== Interaction partners of the HA-tagged influenza A NS1 effector domain (F103/M106, G184) in human HEK293T cells ==

Influenza A virus NS1 is a multifunctional protein with an N-terminal RNA-binding domain and a C-terminal effector domain. The effector domain binds CPSF4, a subunit of the host cleavage and polyadenylation specificity factor complex; residues 103 and 106 shape this binding surface, and glycine 184 is needed for it. An HA-tagged effector-domain-only construct carrying phenylalanine 103, methionine 106 and glycine 184 was expressed from a plasmid in HEK293T cells and captured on anti-HA beads. Bound proteins were compared with anti-HA captures from cells that received transfection reagent only.

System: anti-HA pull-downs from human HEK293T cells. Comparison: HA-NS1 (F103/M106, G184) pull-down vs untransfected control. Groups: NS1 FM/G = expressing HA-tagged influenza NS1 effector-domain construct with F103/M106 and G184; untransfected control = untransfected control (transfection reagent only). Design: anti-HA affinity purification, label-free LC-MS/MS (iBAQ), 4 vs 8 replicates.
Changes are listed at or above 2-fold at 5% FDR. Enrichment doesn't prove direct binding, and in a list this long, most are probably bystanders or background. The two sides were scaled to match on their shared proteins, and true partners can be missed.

Of 887 proteins compared, 242 were enriched.

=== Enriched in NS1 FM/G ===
  CPSF2 – Cleavage and polyadenylation specificity factor subunit 2: 280-fold, 4/4 agree
  HSPH1 – Heat shock protein 105 kDa: 270-fold, 4/4 agree
  FIP1L1 – Pre-mRNA 3'-end-processing factor FIP1: 230-fold, 4/4 agree
  POLR2B – DNA-directed RNA polymerase II subunit RPB2: 200-fold, 4/4 agree
  CPSF4 – Cleavage and polyadenylation specificity factor subunit 4: 170-fold, 4/4 agree
  WDR33 – pre-mRNA 3' end processing protein WDR33: 150-fold, 4/4 agree
  CPSF3 – Cleavage and polyadenylation specificity factor subunit 3: 130-fold, 4/4 agree
  RTRAF – RNA transcription, translation and transport factor protein: 84-fold, 4/4 agree
  FASN – Fatty acid synthase: 74-fold, 4/4 agree
  PRPF39 – Pre-mRNA-processing factor 39: 61-fold, 4/4 agree
  FAM98A – Protein FAM98A: 38-fold, 4/4 agree
  PPP2R1A – Serine/threonine-protein phosphatase 2A 65 kDa regulatory subunit A alpha isoform: 33-fold, 4/4 agree
  CSTB – Cystatin-B: 33-fold, 4/4 agree
  PEF1 – Peflin: 30-fold, 4/4 agree
  RTCB – RNA-splicing ligase RtcB homolog: 30-fold, 4/4 agree
  POLR2E – DNA-directed RNA polymerases I, II, and III subunit RPABC1: 29-fold, 4/4 agree
  SERPINH1 – Serpin H1: 28-fold, 4/4 agree
  SEC24C – Protein transport protein Sec24C: 27-fold, 4/4 agree
  TUBB4A – Tubulin beta-4A chain: 24-fold, 4/4 agree
  POLR2L – DNA-directed RNA polymerases I, II, and III subunit RPABC5: 24-fold, 4/4 agree
  CRKL – Crk-like protein: 23-fold, 4/4 agree
  FN3KRP – Ketosamine-3-kinase: 23-fold, 4/4 agree
  CAPZA1 – F-actin-capping protein subunit alpha-1: 22-fold, 4/4 agree
  TUBB2B/TUBB2A – Tubulin beta-2B chain: 22-fold, 4/4 agree
  HSD17B10 – 3-hydroxyacyl-CoA dehydrogenase type-2: 21-fold, 4/4 agree
  DDX1 – ATP-dependent RNA helicase DDX1: 21-fold, 4/4 agree
  NUBP2 – Cytosolic Fe-S cluster assembly factor NUBP2: 19-fold, 3/3 agree
  DUT – Deoxyuridine 5'-triphosphate nucleotidohydrolase, mitochondrial: 19-fold, 4/4 agree
  USP9X/USP9Y – Ubiquitin carboxyl-terminal hydrolase 9X: 19-fold, 4/4 agree
  RANBP2 – E3 SUMO-protein ligase RanBP2: 19-fold, 4/4 agree
  HSPA1A/HSPA1B – Heat shock 70 kDa protein 1A: 18-fold, 4/4 agree
  CBS – Cystathionine beta-synthase: 18-fold, 4/4 agree
  SMC2 – Structural maintenance of chromosomes protein 2: 18-fold, 4/4 agree
  MCM5 – DNA replication licensing factor MCM5: 17-fold, 4/4 agree
  MAPK1 – Mitogen-activated protein kinase 1: 16-fold, 4/4 agree
  BUB3 – Mitotic checkpoint protein BUB3: 16-fold, 4/4 agree
  DNAJA1 – DnaJ homolog subfamily A member 1: 14-fold, 4/4 agree
  ATP1A1 – Sodium/potassium-transporting ATPase subunit alpha-1: 14-fold, 4/4 agree
  DHX36 – ATP-dependent DNA/RNA helicase DHX36: 13-fold, 4/4 agree
  TUBB4B – Tubulin beta-4B chain: 13-fold, 4/4 agree
  RUVBL2 – RuvB-like 2: 13-fold, 4/4 agree
  CSDE1 – Cold shock domain-containing protein E1: 12-fold, 4/4 agree
  SEC23B – Protein transport protein Sec23B: 12-fold, 4/4 agree
  HSPA6 – Heat shock 70 kDa protein 6: 11-fold, 4/4 agree
  PPP2R2A/PPP2R2D – Serine/threonine-protein phosphatase 2A 55 kDa regulatory subunit B alpha isoform: 11-fold, 4/4 agree
  HUWE1 – E3 ubiquitin-protein ligase HUWE1: 10-fold, 4/4 agree
  SF1 – Splicing factor 1: 10-fold, 4/4 agree
  ZNF207 – BUB3-interacting and GLEBS motif-containing protein ZNF207: 10-fold, 4/4 agree
  ALDH18A1 – Delta-1-pyrroline-5-carboxylate synthase: 10-fold, 4/4 agree
  FARSA – Phenylalanine--tRNA ligase alpha subunit: 9.9-fold, 4/4 agree
  HSPA8 – Heat shock cognate 71 kDa protein: 9.6-fold, 4/4 agree
  TNRC6A – Trinucleotide repeat-containing gene 6A protein: 9.6-fold, 4/4 agree
  DYNLL2/DYNLL1 – Dynein light chain 2, cytoplasmic: 9.5-fold, 4/4 agree
  ALDH1B1 – Aldehyde dehydrogenase X, mitochondrial: 9.5-fold, 4/4 agree
  CARM1 – Histone-arginine methyltransferase CARM1: 9.4-fold, 4/4 agree
  EEF1B2 – Elongation factor 1-beta: 9.3-fold, 4/4 agree
  PPP6C – Serine/threonine-protein phosphatase 6 catalytic subunit: 9.2-fold, 4/4 agree
  MCM7 – DNA replication licensing factor MCM7: 9.2-fold, 4/4 agree
  MTHFD2 – Bifunctional methylenetetrahydrofolate dehydrogenase/cyclohydrolase, mitochondrial: 8.6-fold, 4/4 agree
  SLC25A5 – ADP/ATP translocase 2: 8.3-fold, 4/4 agree
  CTBP1 – C-terminal-binding protein 1: 8-fold, 4/4 agree
  DDX6 – Probable ATP-dependent RNA helicase DDX6: 8-fold, 4/4 agree
  PRMT1 – Protein arginine N-methyltransferase 1: 7.8-fold, 4/4 agree
  HPRT1 – Hypoxanthine-guanine phosphoribosyltransferase: 7.4-fold, 4/4 agree
  YWHAZ – 14-3-3 protein zeta/delta: 7.4-fold, 4/4 agree
  NUP155 – Nuclear pore complex protein Nup155: 7.3-fold, 4/4 agree
  MTHFD1L – Monofunctional C1-tetrahydrofolate synthase, mitochondrial: 7.3-fold, 4/4 agree
  RUVBL1 – RuvB-like 1: 7.3-fold, 4/4 agree
  TIMM50 – Mitochondrial import inner membrane translocase subunit TIM50: 7.2-fold, 4/4 agree
  STUB1 – E3 ubiquitin-protein ligase CHIP: 7.2-fold, 4/4 agree
  CAD – Multifunctional protein CAD: 7.2-fold, 4/4 agree
  DIS3 – Exosome complex exonuclease RRP44: 7-fold, 4/4 agree
  PDHA1 – Pyruvate dehydrogenase E1 component subunit alpha, somatic form, mitochondrial: 7-fold, 4/4 agree
  DNAJA2 – DnaJ homolog subfamily A member 2: 7-fold, 4/4 agree
  PRMT5 – Protein arginine N-methyltransferase 5: 7-fold, 4/4 agree
  CTTN – Src substrate cortactin: 6.9-fold, 4/4 agree
  CTNND1 – Catenin delta-1: 6.9-fold, 4/4 agree
  DDB1 – DNA damage-binding protein 1: 6.8-fold, 4/4 agree
  SEC24A – Protein transport protein Sec24A: 6.6-fold, 4/4 agree
  NSUN2 – RNA cytosine C(5)-methyltransferase NSUN2: 6.6-fold, 4/4 agree
  SLC25A13 – Electrogenic aspartate/glutamate antiporter SLC25A13, mitochondrial: 6.5-fold, 4/4 agree
  CTPS1 – CTP synthase 1: 6.4-fold, 4/4 agree
  MCM3 – DNA replication licensing factor MCM3: 6.4-fold, 4/4 agree
  AGK – Acylglycerol kinase, mitochondrial: 6.2-fold, 4/4 agree
  CUL3 – Cullin-3: 6.1-fold, 4/4 agree
  PYCR3 – Pyrroline-5-carboxylate reductase 3: 6.1-fold, 4/4 agree
  GART – Trifunctional purine biosynthetic protein adenosine-3: 6.1-fold, 4/4 agree
  AIFM1 – Apoptosis-inducing factor 1, mitochondrial: 5.9-fold, 4/4 agree
  WDR6 – tRNA (34-2'-O)-methyltransferase regulator WDR6: 5.9-fold, 4/4 agree
  PCBP1 – Poly(rC)-binding protein 1: 5.9-fold, 4/4 agree
  DNAJC7 – DnaJ homolog subfamily C member 7: 5.8-fold, 4/4 agree
  PRPS1/PRPS2/PRPS1L1 – Ribose-phosphate pyrophosphokinase 1: 5.7-fold, 4/4 agree
  BAG4 – BAG family molecular chaperone regulator 4: 5.6-fold, 4/4 agree
  GAPDH – Glyceraldehyde-3-phosphate dehydrogenase: 5.6-fold, 4/4 agree
  CCT2 – T-complex protein 1 subunit beta: 5.6-fold, 4/4 agree
  RNMT – mRNA cap guanine-N(7) methyltransferase: 5.5-fold, 4/4 agree
  DSP – Desmoplakin: 5.5-fold, 4/4 agree
  MARS1 – Methionine--tRNA ligase, cytoplasmic: 5.4-fold, 4/4 agree
  HSPD1 – 60 kDa heat shock protein, mitochondrial: 5.4-fold, 4/4 agree
  PDK3 – [Pyruvate dehydrogenase (acetyl-transferring)] kinase isozyme 3, mitochondrial: 5.3-fold, 4/4 agree
  AMOT – Angiomotin: 5.3-fold, 4/4 agree
  HDAC2 – Histone deacetylase 2: 5.3-fold, 4/4 agree
  ACP1 – Low molecular weight phosphotyrosine protein phosphatase: 5.1-fold, 4/4 agree
  YTHDF2 – YTH domain-containing family protein 2: 5.1-fold, 4/4 agree
  ATP2A2 – Sarcoplasmic/endoplasmic reticulum calcium ATPase 2: 5-fold, 4/4 agree
  NTPCR – Cancer-related nucleoside-triphosphatase: 5-fold, 4/4 agree
  MCCC2 – Methylcrotonoyl-CoA carboxylase beta chain, mitochondrial: 5-fold, 4/4 agree
  GFPT1 – Glutamine--fructose-6-phosphate aminotransferase [isomerizing] 1: 4.9-fold, 4/4 agree
  RCC2 – Protein RCC2: 4.9-fold, 4/4 agree
  OAT – Ornithine aminotransferase, mitochondrial: 4.8-fold, 4/4 agree
  MCM4 – DNA replication licensing factor MCM4: 4.7-fold, 4/4 agree
  AGO3 – Protein argonaute-3: 4.7-fold, 4/4 agree
  SEC24B – Protein transport protein Sec24B: 4.7-fold, 4/4 agree
  YWHAQ – 14-3-3 protein theta: 4.7-fold, 4/4 agree
  EEF2 – Elongation factor 2: 4.7-fold, 4/4 agree
  EPRS1 – Bifunctional glutamate/proline--tRNA ligase: 4.6-fold, 4/4 agree
  TXN – Thioredoxin: 4.6-fold, 4/4 agree
  IDH3B – Isocitrate dehydrogenase [NAD] subunit beta, mitochondrial: 4.6-fold, 4/4 agree
  PRPF6 – Pre-mRNA-processing factor 6: 4.6-fold, 4/4 agree
  SDHB – Succinate dehydrogenase [ubiquinone] iron-sulfur subunit, mitochondrial: 4.5-fold, 4/4 agree
  ADSL – Adenylosuccinate lyase: 4.5-fold, 4/4 agree
  TRMT10C – tRNA methyltransferase 10 homolog C: 4.5-fold, 4/4 agree
  HSPA9 – Stress-70 protein, mitochondrial: 4.4-fold, 4/4 agree
  QPCT – Glutaminyl-peptide cyclotransferase: 4.4-fold, 4/4 agree
  PSMC5 – 26S proteasome regulatory subunit 8: 4.4-fold, 4/4 agree
  GMDS – GDP-mannose 4,6 dehydratase: 4.4-fold, 4/4 agree
  DYNC1H1 – Cytoplasmic dynein 1 heavy chain 1: 4.3-fold, 4/4 agree
  PAICS – Bifunctional phosphoribosylaminoimidazole carboxylase/phosphoribosylaminoimidazole succinocarboxamide synthetase: 4.3-fold, 4/4 agree
  NUP93 – Nuclear pore complex protein Nup93: 4.3-fold, 4/4 agree
  ADD1 – Alpha-adducin: 4.2-fold, 4/4 agree
  FLNA – Filamin-A: 4.2-fold, 4/4 agree
  INPP5K – Inositol polyphosphate 5-phosphatase K: 4.2-fold, 4/4 agree
  SNX9 – Sorting nexin-9: 4.1-fold, 4/4 agree
  SLC25A22 – Mitochondrial glutamate carrier 1: 4-fold, 4/4 agree
  PRDX3 – Thioredoxin-dependent peroxide reductase, mitochondrial: 4-fold, 4/4 agree
  UGGT1 – UDP-glucose:glycoprotein glucosyltransferase 1: 4-fold, 4/4 agree
  CNP – 2',3'-cyclic-nucleotide 3'-phosphodiesterase: 3.9-fold, 4/4 agree
  KHSRP – Far upstream element-binding protein 2: 3.9-fold, 4/4 agree
  SMC4 – Structural maintenance of chromosomes protein 4: 3.8-fold, 4/4 agree
  BCAS2 – Pre-mRNA-splicing factor SPF27: 3.8-fold, 4/4 agree
  GRB2 – Growth factor receptor-bound protein 2: 3.8-fold, 4/4 agree
  DLD – Dihydrolipoyl dehydrogenase, mitochondrial: 3.8-fold, 4/4 agree
  PFN2 – Profilin-2: 3.7-fold, 4/4 agree
  SEH1L – Nucleoporin SEH1: 3.7-fold, 4/4 agree
  CDK5 – Cyclin-dependent kinase 5: 3.7-fold, 4/4 agree
  MOV10 – Helicase MOV-10: 3.7-fold, 4/4 agree
  MSH6 – DNA mismatch repair protein Msh6: 3.6-fold, 4/4 agree
  TNRC6B – Trinucleotide repeat-containing gene 6B protein: 3.6-fold, 4/4 agree
  AIMP2 – Aminoacyl tRNA synthase complex-interacting multifunctional protein 2: 3.5-fold, 3/3 agree
  PDCD6IP – Programmed cell death 6-interacting protein: 3.5-fold, 4/4 agree
  EIF3M – Eukaryotic translation initiation factor 3 subunit M: 3.4-fold, 4/4 agree
  VPS4A – Vacuolar protein sorting-associated protein 4A: 3.4-fold, 4/4 agree
  NDUFS2 – NADH dehydrogenase [ubiquinone] iron-sulfur protein 2, mitochondrial: 3.4-fold, 4/4 agree
  TRIM28 – Transcription intermediary factor 1-beta: 3.4-fold, 4/4 agree
  PFKL – ATP-dependent 6-phosphofructokinase, liver type: 3.3-fold, 4/4 agree
  EIF3B – Eukaryotic translation initiation factor 3 subunit B: 3.3-fold, 4/4 agree
  HNRNPF – Heterogeneous nuclear ribonucleoprotein F: 3.2-fold, 4/4 agree
  PFKM – ATP-dependent 6-phosphofructokinase, muscle type: 3.2-fold, 4/4 agree
  SYNE1 – Nesprin-1: 3.2-fold, 4/4 agree
  CAPZB – F-actin-capping protein subunit beta: 3.2-fold, 4/4 agree
  RPN1 – Dolichyl-diphosphooligosaccharide--protein glycosyltransferase subunit 1: 3.2-fold, 4/4 agree
  TUFM – Elongation factor Tu, mitochondrial: 3.1-fold, 4/4 agree
  COPB2 – Coatomer subunit beta': 3.1-fold, 4/4 agree
  YTHDC2 – 3'-5' RNA helicase YTHDC2: 3.1-fold, 4/4 agree
  IARS1 – Isoleucine--tRNA ligase, cytoplasmic: 3.1-fold, 4/4 agree
  PCBP2 – Poly(rC)-binding protein 2: 3-fold, 4/4 agree
  DARS1 – Aspartate--tRNA ligase, cytoplasmic: 3-fold, 4/4 agree
  SLC25A3 – Solute carrier family 25 member 3: 3-fold, 4/4 agree
  TUBG1/TUBG2 – Tubulin gamma-1 chain: 3-fold, 4/4 agree
  PDIA6 – Protein disulfide-isomerase A6: 3-fold, 4/4 agree
  PRDX2 – Peroxiredoxin-2: 2.9-fold, 4/4 agree
  ALDH1L2 – Mitochondrial 10-formyltetrahydrofolate dehydrogenase: 2.9-fold, 4/4 agree
  PTBP1 – Polypyrimidine tract-binding protein 1: 2.9-fold, 4/4 agree
  STRAP – Serine-threonine kinase receptor-associated protein: 2.9-fold, 4/4 agree
  QARS1 – Glutamine--tRNA ligase: 2.9-fold, 4/4 agree
  FUBP3 – Far upstream element-binding protein 3: 2.8-fold, 4/4 agree
  SLC25A11 – Mitochondrial 2-oxoglutarate/malate carrier protein: 2.8-fold, 4/4 agree
  ACLY – ATP-citrate synthase: 2.8-fold, 4/4 agree
  PSMA5 – Proteasome subunit alpha type-5: 2.8-fold, 4/4 agree
  PRDX4 – Peroxiredoxin-4: 2.7-fold, 4/4 agree
  CAMK2D – Calcium/calmodulin-dependent protein kinase type II subunit delta: 2.7-fold, 4/4 agree
  XPO1 – Exportin-1: 2.6-fold, 4/4 agree
  WDR77 – Methylosome protein WDR77: 2.6-fold, 4/4 agree
  RCN2 – Reticulocalbin-2: 2.6-fold, 4/4 agree
  DLAT – Dihydrolipoyllysine-residue acetyltransferase component of pyruvate dehydrogenase complex, mitochondrial: 2.5-fold, 3/3 agree
  NUDC – Nuclear migration protein nudC: 2.5-fold, 4/4 agree
  MAT2A – S-adenosylmethionine synthase isoform type-2: 2.5-fold, 4/4 agree
  COPB1 – Coatomer subunit beta: 2.5-fold, 4/4 agree
  HSPA4 – Heat shock 70 kDa protein 4: 2.5-fold, 4/4 agree
  SF3B3 – Splicing factor 3B subunit 3: 2.5-fold, 4/4 agree
  AKAP8 – A-kinase anchor protein 8: 2.5-fold, 4/4 agree
  TUBA1C/TUBA1B/TUBA1A/… – Tubulin alpha-1C chain: 2.4-fold, 4/4 agree
  PGAM5 – Serine/threonine-protein phosphatase PGAM5, mitochondrial: 2.4-fold, 4/4 agree
  SRM – Spermidine synthase: 2.4-fold, 4/4 agree
  MRPS15 – Small ribosomal subunit protein uS15m: 2.4-fold, 4/4 agree
  KPNA3 – Importin subunit alpha-4: 2.4-fold, 4/4 agree
  YWHAE – 14-3-3 protein epsilon: 2.3-fold, 4/4 agree
  ARID1A – AT-rich interactive domain-containing protein 1A: 2.3-fold, 4/4 agree
  PRPF38B – Pre-mRNA-splicing factor 38B: 2.3-fold, 4/4 agree
  RPSA – Small ribosomal subunit protein uS2: 2.2-fold, 4/4 agree
  THOC3 – THO complex subunit 3: 2.2-fold, 4/4 agree
  C1QBP – Complement component 1 Q subcomponent-binding protein, mitochondrial: 2.2-fold, 4/4 agree
  UMPS – Uridine 5'-monophosphate synthase: 2.2-fold, 4/4 agree
  UBA1 – Ubiquitin-like modifier-activating enzyme 1: 2.2-fold, 4/4 agree
  HNRNPH1 – Heterogeneous nuclear ribonucleoprotein H: 2.1-fold, 4/4 agree
  AHSA1 – Activator of 90 kDa heat shock protein ATPase homolog 1: 2.1-fold, 4/4 agree
  LARP1 – La-related protein 1: 2.1-fold, 4/4 agree
  DHX15 – ATP-dependent RNA helicase DHX15: 2-fold, 4/4 agree
  POP1 – Ribonucleases P/MRP protein subunit POP1: 2-fold, 4/4 agree
  PDHB – Pyruvate dehydrogenase E1 component subunit beta, mitochondrial: 2-fold, 4/4 agree
  CCT3 – T-complex protein 1 subunit gamma: 2-fold, 4/4 agree

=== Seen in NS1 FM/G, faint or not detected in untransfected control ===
  GPN1 – GPN-loop GTPase 1: 4/4 replicates
  PDCD2L – Programmed cell death protein 2-like: 4/4 replicates
  LYRM4 – LYR motif-containing protein 4: 4/4 replicates
  PFDN2 – Prefoldin subunit 2: 4/4 replicates
  POLR2C – DNA-directed RNA polymerase II subunit RPB3: 4/4 replicates
  NFS1 – Cysteine desulfurase: 4/4 replicates
  CNN3 – Calponin-3: 4/4 replicates
  DCAF12 – DDB1- and CUL4-associated factor 12: 4/4 replicates
  VBP1 – Prefoldin subunit 3: 4/4 replicates
  ZC3HAV1L – Zinc finger CCCH-type antiviral protein 1-like: 4/4 replicates
  SSR4 – Translocon-associated protein subunit delta: 4/4 replicates
  DCTPP1 – dCTP pyrophosphatase 1: 4/4 replicates
  CDK4 – Cyclin-dependent kinase 4: 4/4 replicates
  PDCD6 – Programmed cell death protein 6: 4/4 replicates
  BAG2 – BAG family molecular chaperone regulator 2: 4/4 replicates
  CDKN2A/CDKN2B – Cyclin-dependent kinase inhibitor 2A: 4/4 replicates
  UCK2/UCK1 – Uridine-cytidine kinase 2: 4/4 replicates
  MLF2 – Myeloid leukemia factor 2: 4/4 replicates
  PALS2 – Protein PALS2: 4/4 replicates
  CSTF1 – Cleavage stimulation factor subunit 1: 4/4 replicates
  MPP1 – 55 kDa erythrocyte membrane protein: 4/4 replicates
  ILVBL – 2-hydroxyacyl-CoA lyase 2: 4/4 replicates
  NT5DC2 – 5'-nucleotidase domain-containing protein 2: 4/4 replicates
  RPP30 – Ribonuclease P protein subunit p30: 4/4 replicates
  PRMT3 – Protein arginine N-methyltransferase 3: 4/4 replicates
  ACOT8 – Acyl-coenzyme A thioesterase 8: 4/4 replicates
  GOPC – Golgi-associated PDZ and coiled-coil motif-containing protein: 4/4 replicates
  MARCKSL1 – MARCKS-related protein: 4/4 replicates
  MAP3K11 – Mitogen-activated protein kinase kinase kinase 11: 4/4 replicates
  RBBP7 – Histone-binding protein RBBP7: 4/4 replicates
  PELO – Protein pelota homolog: 4/4 replicates

The most enriched proteins are core subunits of the cleavage and polyadenylation machinery (CPSF2, CPSF3, CPSF4, FIP1L1, WDR33), together with several RNA polymerase II subunits (POLR2B, POLR2E, POLR2L, POLR2C). The comparison is against cells without any tagged bait, so chaperones such as HSPH1 and abundant proteins that stick to beads may score as enriched without binding NS1 specifically.